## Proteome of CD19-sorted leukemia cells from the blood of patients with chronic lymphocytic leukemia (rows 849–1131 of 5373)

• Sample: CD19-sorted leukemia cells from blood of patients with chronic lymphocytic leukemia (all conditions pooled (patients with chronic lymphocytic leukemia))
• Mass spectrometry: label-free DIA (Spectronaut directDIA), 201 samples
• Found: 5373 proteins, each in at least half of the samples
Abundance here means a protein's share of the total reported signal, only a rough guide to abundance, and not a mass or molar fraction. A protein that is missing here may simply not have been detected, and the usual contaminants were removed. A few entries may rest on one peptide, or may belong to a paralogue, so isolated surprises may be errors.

gene	protein id	share (ppm)	detected in
DARS2	Q6PI48	110	201/201
TOMM40	O96008	110	201/201
DR1	Q01658	110	201/201
VPS35	Q96QK1	110	201/201
RBBP4	Q09028	110	201/201
TUBB4A	P04350	110	201/201
FLOT1	O75955	110	201/201
ADPRHL2	ADPRHL2	110	201/201
TRAP1	Q12931	110	201/201
CAPN2	P17655	110	201/201
PLEKHA2	Q9HB19	110	201/201
MGST3	O14880	110	201/201
RAB6A	P20340	110	201/201
MAP4	P27816	110	201/201
TPD52L2	O43399	110	201/201
USP7	Q93009	110	201/201
PSMD1	Q99460	110	201/201
IMPDH2	P12268	110	201/201
CREB1	P16220	110	201/201
SAE1	Q9UBE0	110	201/201
PFKP	Q01813	110	201/201
DDRGK1	Q96HY6	110	201/201
PAFAH1B1	P43034	110	201/201
DARS	DARS	110	201/201
TSN	Q15631	110	201/201
AHCYL2	Q96HN2	110	181/201
EIF3G	O75821	110	201/201
GCA	P28676	100	201/201
RDX	P35241	100	197/201
UBLCP1	Q8WVY7	100	201/201
UBE2V2	Q15819	100	201/201
ECHDC1	Q9NTX5	100	201/201
PSMD3	O43242	100	201/201
DDX21	Q9NR30	100	201/201
GLYR1	Q49A26	100	201/201
RAB14	P61106	100	201/201
CACYBP	Q9HB71	100	201/201
DCXR	Q7Z4W1	100	201/201
HSD17B11	Q8NBQ5	100	201/201
SUCLG1	P53597	100	201/201
AP1B1	Q10567	100	201/201
NDUFB3	O43676	100	201/201
GSN	P06396	100	201/201
DUT	P33316	100	201/201
DYNC1H1	Q14204	100	201/201
CTSA	P10619	100	182/201
DDX18	Q9NVP1	100	201/201
PAICS	P22234	100	201/201
SRRT	Q9BXP5	100	201/201
SSR3	Q9UNL2	100	201/201
WASF2	Q9Y6W5	100	201/201
LAMP2	P13473	100	200/201
FMNL1	O95466	100	201/201
ACSF3	Q4G176	100	201/201
NUDT5	Q9UKK9	100	201/201
CSTF2	P33240	100	201/201
PSMD2	Q13200	100	201/201
RAD21	O60216	100	201/201
RPL30	P62888	100	200/201
PTPN1	P18031	100	201/201
CPNE3	O75131	100	201/201
SEPTIN10	Q9P0V9	100	181/201
IMPA1	P29218	100	201/201
SNRPB2	P08579	100	201/201
RAVER1	Q8IY67	100	201/201
CDV3	Q9UKY7	99	201/201
ARF6	P62330	99	201/201
WBP11	Q9Y2W2	99	201/201
SMCHD1	A6NHR9	99	201/201
TAF15	Q92804	98	201/201
SUMO1	P63165	98	200/201
UBA2	Q9UBT2	98	201/201
HEBP2	Q9Y5Z4	98	201/201
THUMPD1	Q9NXG2	98	201/201
C3	P01024	98	201/201
SMARCE1	Q969G3	98	201/201
PLP2	Q04941	98	200/201
PYHIN1	Q6K0P9	98	197/201
PRPSAP2	O60256	98	201/201
SRSF10	O75494	98	201/201
FLOT2	Q14254	97	201/201
PNN	Q9H307	97	201/201
ANXA1	P04083	97	188/201
DCTN2	Q13561	97	201/201
ZBTB21	Q9ULJ3	97	172/201
SMC1A	Q14683	97	201/201
HLA-DQA1	P01909	97	178/201
SNRNP40	Q96DI7	97	201/201
PTPRCAP	Q14761	97	200/201
EFHD2	Q96C19	97	201/201
TRA2A	Q13595	96	201/201
NDUFA13	Q9P0J0	96	201/201
APEH	P13798	96	201/201
PSMD12	O00232	96	201/201
SMARCA2	P51531	96	201/201
SLC9A3R1	SLC9A3R1	96	201/201
EIF3D	O15371	96	201/201
HIBADH	P31937	96	201/201
SMARCB1	Q12824	95	201/201
MCCC2	Q9HCC0	95	201/201
SNX5	Q9Y5X3	95	201/201
NDUFS7	O75251	95	201/201
DNAJC8	O75937	95	201/201
LSM8	O95777	95	201/201
TNKS1BP1	Q9C0C2	95	201/201
DDX43	Q9NXZ2	95	166/201
CTSH	P09668	94	201/201
ACSF2	Q96CM8	94	201/201
ATOX1	O00244	94	175/201
RASSF2	P50749	93	201/201
SRI	P30626	93	201/201
RCSD1	Q6JBY9	93	201/201
RAC1	P63000	93	201/201
SCCPDH	Q8NBX0	93	199/201
UFC1	Q9Y3C8	93	201/201
DDX23	Q9BUQ8	93	201/201
SNW1	Q13573	93	201/201
RAB2A	P61019	93	201/201
NIPSNAP3A	Q9UFN0	92	201/201
YY1	P25490	92	201/201
RPL18A	Q02543	92	201/201
ATP5PF	P18859	92	200/201
PSMB9	P28065	92	201/201
LAMP1	P11279	92	201/201
PRPF31	Q8WWY3	92	201/201
NDUFA7	O95182	92	199/201
MT-ND1	P03886	92	200/201
ATL3	Q6DD88	92	201/201
SH3BP1	Q9Y3L3	91	201/201
CUTC	Q9NTM9	91	201/201
CHMP1B	Q7LBR1	91	194/201
CORO1C	Q9ULV4	91	201/201
PAFAH1B2	P68402	91	201/201
BCKDHA	P12694	91	201/201
CBR1	P16152	91	201/201
LONP1	P36776	90	201/201
NDUFS1	P28331	90	201/201
CCDC174	Q6PII3	90	166/201
PGM1	P36871	90	201/201
KARS	KARS	90	201/201
OPA1	O60313	90	201/201
NPEPPS	P55786	90	201/201
AGK	Q53H12	90	201/201
RABL2A/RABL2B	Q9UBK7	89	196/201
PPP1CC	P36873	89	201/201
CMAS	Q8NFW8	89	201/201
INPP5D	Q92835	89	201/201
RNPEP	Q9H4A4	89	201/201
HSD17B8	Q92506	89	201/201
GMPS	P49915	89	201/201
PDCD10	Q9BUL8	89	201/201
NAXE	Q8NCW5	89	201/201
SH3GLB2	Q9NR46	89	201/201
ERP44	Q9BS26	89	201/201
RBM25	P49756	89	201/201
PUS1	Q9Y606	88	201/201
OXCT1	P55809	88	201/201
CTSD	P07339	88	201/201
EIF3K	Q9UBQ5	88	201/201
MLEC	Q14165	88	201/201
PCNP	Q8WW12	88	201/201
EIF3M	Q7L2H7	88	201/201
SCAMP4	Q969E2	87	199/201
FKBP3	Q00688	87	200/201
SCIMP	Q6UWF3	87	194/201
SEPTIN1	Q8WYJ6	87	201/201
GARS	GARS	87	201/201
LGALS3	P17931	87	201/201
ATP1A1	P05023	86	201/201
PLS1	Q14651	86	189/201
MCCC1	Q96RQ3	86	201/201
VAPA	Q9P0L0	86	201/201
HDLBP	Q00341	86	201/201
ACAA1	P09110	86	201/201
PSMB4	P28070	86	201/201
POLDIP3	Q9BY77	86	201/201
DCK	P27707	86	201/201
TMOD3	Q9NYL9	86	201/201
GNB1	P62873	86	201/201
FAM98B	Q52LJ0	86	201/201
HSPB1	P04792	85	190/201
SRP68	Q9UHB9	85	201/201
APOO	Q9BUR5	85	201/201
RAB1B	Q9H0U4	85	201/201
PSMD13	Q9UNM6	85	201/201
SEC61B	P60468	85	200/201
DNM2	P50570	85	201/201
DAD1	P61803	85	201/201
NFYB	P25208	85	201/201
NAPA	P54920	85	201/201
CNPY3	Q9BT09	85	201/201
EIF3E	P60228	85	201/201
ACTL6A	O96019	85	201/201
RAD23A	P54725	85	201/201
MYO1G	B0I1T2	85	201/201
PYCARD	Q9ULZ3	84	201/201
GNA13	Q14344	84	201/201
BCAT2	O15382	84	201/201
SRSF5	Q13243	84	200/201
PSMD5	Q16401	84	201/201
UBA6	A0AVT1	84	201/201
PPIL1	Q9Y3C6	84	201/201
CDC5L	Q99459	84	201/201
XPO1	O14980	83	201/201
NDUFB5	O43674	83	201/201
THYN1	Q9P016	83	201/201
AHSA1	O95433	83	201/201
IDH3B	O43837	83	201/201
NUP88	Q99567	83	201/201
PCNA	P12004	83	201/201
PDCD5	O14737	83	201/201
NDUFS8	O00217	83	201/201
PQBP1	O60828	82	201/201
BRK1	Q8WUW1	82	200/201
ARCN1	P48444	82	201/201
HSD17B12	Q53GQ0	82	201/201
PRPF4B	PRPF4B	82	201/201
PDE5A	O76074	82	152/201
PRKAR1A	P10644	82	201/201
NCALD	P61601	82	199/201
RSU1	Q15404	82	201/201
HM13	Q8TCT9	82	201/201
PLPBP	O94903	81	201/201
XRN2	Q9H0D6	81	201/201
RTN4	Q9NQC3	81	201/201
PSMD4	P55036	81	201/201
EIF3F	O00303	80	201/201
LUC7L3	O95232	80	201/201
TMEM123	Q8N131	80	195/201
DDB1	Q16531	80	201/201
IDH3G	P51553	80	200/201
U2SURP	O15042	80	201/201
NDUFC2	O95298	80	200/201
FKBP1A	P62942	79	192/201
CDK5RAP3	Q96JB5	79	201/201
NIBAN3	Q86XR2	79	201/201
OCIAD1	Q9NX40	79	201/201
NT5C	Q8TCD5	79	201/201
MOB1A/MOB1B	Q9H8S9	79	201/201
TIMM10	P62072	79	200/201
PSMC5	P62195	79	201/201
ISG20	Q96AZ6	79	201/201
NDUFB8	O95169	79	201/201
CLIC4	Q9Y696	79	200/201
RAB5B	P61020	79	201/201
MVP	Q14764	79	201/201
STRBP	Q96SI9	78	201/201
NDUFS6	O75380	78	177/201
OSTF1	Q92882	78	201/201
COPG1	Q9Y678	78	201/201
VAMP8	Q9BV40	78	201/201
DES	P17661	77	189/201
RPL10	P27635	77	200/201
FNBP1	Q96RU3	77	201/201
METTL3	Q86U44	77	201/201
EDF1	O60869	77	201/201
TRIR	Q9BQ61	77	201/201
C11orf98	E9PRG8	76	189/201
VRK1	Q99986	76	201/201
ERAP1	Q9NZ08	76	201/201
PFDN6	O15212	76	201/201
PFDN2	Q9UHV9	76	201/201
SUPV3L1	Q8IYB8	76	201/201
CYB561A3	Q8NBI2	76	161/201
MTHFD1	P11586	76	201/201
BTF3L4	Q96K17	76	201/201
CPSF1	Q10570	75	201/201
RANBP3	Q9H6Z4	75	201/201
CTBP1	Q13363	75	201/201
PNP	P00491	75	201/201
EIF3I	Q13347	75	201/201
DIABLO	Q9NR28	75	201/201
UGGT1	Q9NYU2	75	201/201
PDS5A	Q29RF7	75	201/201
PXK	Q7Z7A4	75	200/201
FUNDC2	Q9BWH2	75	200/201
PSMF1	Q92530	74	201/201
TSTD1	Q8NFU3	74	200/201
CD48	P09326	74	200/201
TAP1	Q03518	74	201/201
SAFB2	Q14151	74	201/201
RPS17	P08708	74	201/201
MRE11	P49959	74	201/201